APMAP Adipocyte plasma membrane-associated protein, Bos taurus

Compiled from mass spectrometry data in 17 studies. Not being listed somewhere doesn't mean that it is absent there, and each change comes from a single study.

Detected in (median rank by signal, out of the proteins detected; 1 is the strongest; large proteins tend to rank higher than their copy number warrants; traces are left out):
- cumulus cells | #100 of 2100 (1 study)
- 4-6 cell embryo | #160 of 1600 (1 study)
- 8-12 cell embryo | #180 of 1600 (1 study)
- embryo | #190 of 1700 (1 study)
- kidney | #540 of 5200 (1 study)
- anterior pituitary | #520 of 3800 (1 study)
- milk somatic cells | #340 of 1500 (1 study)
- testis | #720 of 4400 (1 study)
- oocytes | #270 of 560 (1 study)
- arcuate nucleus | #890 of 4300 (1 study)
- blastocyst | #800 of 2200 (2 studies, 550 to 1100)
- corpus luteum | #730 of 1700 (1 study)
- granulosa cells | #1200 of 4100 (1 study)
- myoblasts | #1300 of 4800 (1 study)
- MDBK cells (Bos taurus with Caprine alphaherpesvirus 1) | #1200 of 3100 (1 study)
- MDBK cells | #1200 of 3100 (1 study)
- rumen epithelium | #1200 of 3000 (1 study)

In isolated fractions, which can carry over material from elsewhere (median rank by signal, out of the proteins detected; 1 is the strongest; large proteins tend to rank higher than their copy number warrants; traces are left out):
- rod outer segments, membranes | #620 of 2900 (1 study)
- heart, mitochondria | #1000 of 3500 (1 study)

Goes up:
- corpus luteum of German Fleckvieh dairy cows; pregnancy month >7 vs month 1-2: 2.3x (n=8)

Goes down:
- corpus luteum of German Fleckvieh dairy cows; estrous cycle day 3-4 vs day 1-2: 2x (n=8)
- pools of 4 in vivo-developed embryos from Holstein donor cows; blastocyst vs 8-12 cell stage: 4.8x (n=4)